## Chicken liver proteome 7 days after ALV-J infection versus uninfected controls

Chickens were infected with avian leukosis virus subgroup J (ALV-J), and their livers were compared with those of uninfected birds sampled at the same time, 7 days later. ALV-J is an oncogenic retrovirus that causes myeloid leukemia and immunosuppression in chickens. Whole-liver proteins were quantified by label-free data-independent acquisition mass spectrometry.

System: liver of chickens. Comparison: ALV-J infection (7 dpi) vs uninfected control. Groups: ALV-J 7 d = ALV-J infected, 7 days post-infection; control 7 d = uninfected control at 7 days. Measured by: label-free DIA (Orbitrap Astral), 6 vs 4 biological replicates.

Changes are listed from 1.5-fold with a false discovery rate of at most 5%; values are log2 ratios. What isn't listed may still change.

Of 5267 proteins tested, 3 were higher and none lower in “ALV-J 7 d” than in “control 7 d”.

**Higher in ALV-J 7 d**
Gene	Protein	Log2 ratio	Same direction in
OASL	2'-5' oligoadenylate synthase	+3.0	6/6
CMTR1	Cap-specific mRNA (nucleoside-2'-O-)-methyltransferase 1	+0.9	6/6
HPGDS	Hematopoietic prostaglandin D synthase	+0.8	6/6

The liver proteome is almost unchanged this early in infection. The strongest increase is in OASL, an interferon-stimulated antiviral protein of the 2'-5' oligoadenylate synthase family, which points to early type I interferon signalling. CMTR1, a cap methyltransferase that is also induced by interferon, rises more modestly.